# Toxoplasma gondii putative translation initiation factor SUI1 (TGGT1_286090) [A0A125YYZ3]

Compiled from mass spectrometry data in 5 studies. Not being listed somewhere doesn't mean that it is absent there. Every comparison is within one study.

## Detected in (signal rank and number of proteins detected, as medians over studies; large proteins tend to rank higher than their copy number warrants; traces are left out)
cultured cells [no. 720 of 2600 (1 study)]
tachyzoites [no. 2400 of 4400 (3 studies, 610 to 2800)]

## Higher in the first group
Toxoplasma gondii infection vs uninfected — cultured human cells — quantified only in infected (n=6)